Septin and tuftelin-interacting protein 1 homolog 1 (STIPL1), Arabidopsis thaliana

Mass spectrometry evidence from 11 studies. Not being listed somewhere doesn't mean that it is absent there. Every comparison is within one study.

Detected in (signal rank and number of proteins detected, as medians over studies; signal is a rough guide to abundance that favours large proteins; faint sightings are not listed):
• mature pollen: rank 2600 of 3700 (1 study)
• seedling: rank 3500 of 5400 (2 studies, 3200 to 3900)
• seed: rank 4900 of 7800 (1 study)
• whole plant: rank 6800 of 10000 (1 study)

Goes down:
• nitrogen starvation vs control with nitrogen, in atg5 knockout — Arabidopsis thaliana plants — 1.6× (n=4)

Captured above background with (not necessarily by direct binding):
• TRB1-GFP pull-down vs EDS1-GFP background control — anti-GFP pull-downs from nuclei-enriched extracts of leaves of transgenic Arabidopsis thaliana plants — 4.3× (n=3)
• TRB3-GFP pull-down vs EDS1-GFP background control — anti-GFP pull-downs from nuclei-enriched extracts of leaves of transgenic Arabidopsis thaliana plants — 3.6× (n=3)
• GBPL3-TurboID-3HA pull-down vs wild-type control pull-down — streptavidin pull-downs from biotin-treated 7-day-old Arabidopsis thaliana seedlings — quantified only in GBPL3 bait (n=2)
• ACINUS-TurboID vs TurboID-YFP control — streptavidin pull-downs from 10-day-old Arabidopsis thaliana seedlings — 2.9× (n=3)
• PININ-TurboID vs TurboID-YFP control — streptavidin pull-downs from 10-day-old Arabidopsis thaliana seedlings — quantified only in PININ-TurboID (n=3)
• SR45-TurboID vs TurboID-YFP control — streptavidin pull-downs from 10-day-old Arabidopsis thaliana seedlings — 2.7× (n=3)
• RSB-TurboID pull-down vs YFP-TurboID control — streptavidin pull-downs from biotin-treated Arabidopsis thaliana seedlings expressing TurboID fusions — 2.8× (n=3)
• CHR4 pull-down vs YFP alone — GFP-trap pull-downs from nuclei of Arabidopsis thaliana shoot tissue — 4× (n=3)
• AP1 pull-down vs YFP alone — GFP-trap pull-downs from nuclei of Arabidopsis thaliana shoot tissue — quantified only in AP1 bait (n=3)